== TIMELESS-interacting protein (Tipin), Mus musculus [Q91WA1] ==

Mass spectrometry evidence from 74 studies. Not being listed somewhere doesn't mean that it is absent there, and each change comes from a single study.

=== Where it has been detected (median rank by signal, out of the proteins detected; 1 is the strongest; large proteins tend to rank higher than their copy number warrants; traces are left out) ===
• spermatogonia [rank 1600 of 4600 (1 study)]
• Hoxb8-FL cells [rank 1600 of 2600 (1 study)]
• immortalized bone marrow-derived macrophages [rank 2300 of 5100 (1 study)]
• pluripotent stem cells [rank 2900 of 7000 (1 study)]
• activated splenocytes [rank 2500 of 5000 (1 study)]
• activated CD4+ T cells [rank 2400 of 4600 (2 studies, 2200 to 2600)]
• MH22a cells [rank 2800 of 6300 (1 study)]
• pancreatic epithelial cells [rank 2700 of 5400 (1 study)]
• embryonic stem cells [rank 3000 of 6200 (12 studies, middle half 2500 to 3800)]
• neuroblastoma tumor [rank 3400 of 8200 (2 studies, 2600 to 4300)]
• T cells [rank 3300 of 7400 (1 study)]
• femur [rank 3000 of 6200 (1 study)]
• CD4+ T cells [rank 3100 of 6600 (4 studies, 3000 to 4900)]
• pelvis [rank 3300 of 6100 (1 study)]
• induced regulatory T cells [rank 2600 of 3800 (1 study)]
• ovary [rank 3800 of 7900 (1 study)]
• BV-2 cells [rank 3400 of 6100 (2 studies, 3100 to 3700)]
• ML-1 cells [rank 3700 of 7000 (1 study)]
• CGR8 cells [rank 3400 of 6000 (1 study)]
• forearm bone [rank 3500 of 6400 (1 study)]
• hematopoietic progenitor cells [rank 3600 of 6600 (1 study)]
• mIMCD-3 cells [rank 3200 of 5100 (2 studies, 2900 to 3400)]
• Th2 cells [rank 3800 of 7200 (1 study)]
• B cells [rank 4100 of 7500 (1 study)]
• MutuDC cells [rank 3900 of 6400 (1 study)]
• CD8+ T cells [rank 4100 of 6800 (6 studies, 3300 to 4600)]
• spinal cord stem cell cultures [rank 4300 of 7700 (1 study)]
• cytotoxic T cells [rank 4100 of 6600 (1 study)]
• embryonic fibroblasts [rank 4100 of 6500 (3 studies, 3300 to 4700)]
• B16-F10 cells [rank 4400 of 7400 (1 study)]
• pancreatic cancer cells [rank 4300 of 7100 (1 study)]
• spermatocytes [rank 4300 of 7000 (1 study)]
• lymph node T cells [rank 4300 of 7000 (1 study)]
• NIH-3T3 cells [rank 4400 of 6800 (2 studies)]
• blood progenitor cells [rank 4800 of 8300 (1 study)]
• testis [rank 5300 of 9600 (2 studies, 4700 to 5900)]
• bone marrow-derived macrophages [rank 4800 of 7800 (1 study)]
• posterior presomitic mesoderm [rank 4700 of 7400 (1 study)]
• Neuro-2a cells [rank 4800 of 7200 (2 studies)]
• somites [rank 5300 of 7800 (1 study)]
• IMG microglial cells [rank 5400 of 7800 (2 studies, 5000 to 5700)]

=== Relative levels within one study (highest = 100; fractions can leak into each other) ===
• fractions of neural stem cells: cytosol 100, whole 61, nucleus 37

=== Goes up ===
• LPS + IL-4 stimulation vs naive — primary B cells from mouse lymph nodes, activated in culture — quantified only in LPS + IL-4 (n=3)
• anti-CD40 (40 h) vs naive — B cells purified from lymph nodes of adult C57BL/6 mice — quantified only in CD40 (n=3)
• anti-CD40 + IL-4 (40 h) vs naive — B cells purified from lymph nodes of adult C57BL/6 mice — quantified only in CD40 + IL-4 (n=3)
• anti-IgM (40 h) vs naive — B cells purified from lymph nodes of adult C57BL/6 mice — quantified only in IgM (n=3)
• anti-IgM + anti-CD40 (40 h) vs naive — B cells purified from lymph nodes of adult C57BL/6 mice — quantified only in IgM + CD40 (n=3); this study has 2 more such comparisons
• CD3/CD28 stimulation for 48 h vs not stimulated, Foxk1 knockout — CD8+ T cells from wild-type mice — 9.5× (n=4)
• serum/LIF steady state vs 2iL ground state — mouse E14Tg2a embryonic stem cells — 1.8× (n=3)
• epiblast-like stem cells (72 h) vs 2iL ground state — mouse E14Tg2a embryonic stem cells — 2.5× (n=3)
• 2iL to serum/LIF for 1 day vs 2iL — mouse E14Tg2a embryonic stem cells — 2.1× (n=3)
• 2iL to serum/LIF for 3 days vs 2iL — mouse E14Tg2a embryonic stem cells — 2× (n=3)
• round spermatids vs late diplotene spermatocytes — sorted male germ cells from mouse testis — 2.6× (n=3)

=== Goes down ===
• MYCi361 vs untreated, both activated — primary B cells from mouse lymph nodes — 5.5× (n=3)
• TLR9 ligand added vs none, in wild-type B cells stimulated with anti-IgM and anti-CD40 — splenic CD23+ B cells from mice, purified and stimulated in vitro — 1.7× (n=4)
• TLR9 ligand added vs none, in Rock1 knockout B cells stimulated with anti-IgM and anti-CD40 — splenic CD23+ B cells from mice, purified and stimulated in vitro — 1.9× (n=4)
• quizartinib (24 h) vs untreated — mouse Ba/F3 cells expressing FLT3-ITD with the insertion in the juxtamembrane domain — 2.1× (n=4)
• Compound 27 Elovl1 inhibitor (5 days) vs vehicle — cytoplasmic fraction of bone marrow cells from INR leukemic mice co-cultured with bone marrow endothelial cells — 1.7× (n=3)
• CD3/CD28 activation for 48 h vs non-stimulated, empty vector — primary CD4+ T cells from mice transduced with an empty vector — 1.6× (n=4)
• C. rodentium-attached vs non-attached cells, wild-type infection at 6 dpi — EpCAM+ colonic epithelial cells sorted from distal colon of C57BL/6 mice — 2.5× (n=3)
• 72 h vs 0 h — mouse embryonic stem cell-derived gastruloids — 1.7× (n=3)
• 96 h vs 0 h — mouse embryonic stem cell-derived gastruloids — 1.9× (n=3)
• 120 h vs 0 h — mouse embryonic stem cell-derived gastruloids — 1.6× (n=3)
• IgE, IL-4 and IL-33 vs untreated — cultured primary mouse mast cells — 1.8× (n=4)
• zygotene vs leptotene spermatocytes — sorted male germ cells from mouse testis — 2× (n=3)
• early pachytene vs zygotene spermatocytes — sorted male germ cells from mouse testis — 1.8× (n=3)
• early diplotene vs late pachytene spermatocytes — sorted male germ cells from mouse testis — 2.1× (n=3)
• hypoxia vs normoxia, wild type — murine T cells — 1.8× (n=4)

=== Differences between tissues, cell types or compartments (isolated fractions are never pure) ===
• nucleus vs whole cell input — mouse neural stem cells — 1.5× lower (n=4)
• nucleus vs cytosol — mouse neural stem cells — 2.7× lower (n=4)